At1g07920 (Elongation factor 1-alpha), Arabidopsis thaliana [AT1G07920]

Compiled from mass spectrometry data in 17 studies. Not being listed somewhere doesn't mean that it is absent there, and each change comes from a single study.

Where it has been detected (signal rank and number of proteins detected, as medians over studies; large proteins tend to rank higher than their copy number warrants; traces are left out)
embryo	rank 1 of 1900 (1 study)
root	rank 2 of 6600 (3 studies, 1 to 4)
shoot	rank 12 of 5000 (2 studies, 9 to 15)
seedling	rank 24 of 4300 (8 studies, middle half 13 to 35)
seedling (Arabidopsis thaliana with Actinacidiphila bryophytorum)	rank 20 of 2400 (1 study)
seedling (Arabidopsis thaliana with Actinacidiphila cocklensis)	rank 21 of 2400 (1 study)

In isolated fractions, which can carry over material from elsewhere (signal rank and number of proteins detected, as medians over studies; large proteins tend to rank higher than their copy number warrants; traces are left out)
cultured cells, clathrin-coated vesicles	rank 11 of 3400 (1 study)
leaf, Golgi apparatus	rank 6 of 730 (1 study)
shoot, thylakoids	rank 130 of 2600 (1 study)
leaf, membranes	rank 110 of 1500 (1 study)

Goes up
cold acclimation vs non-acclimated, in apoplastic cell wall-associated proteins extracted with CaCl2 from rosettes of Arabidopsis thaliana accession Col-0: 4.3× (n=4)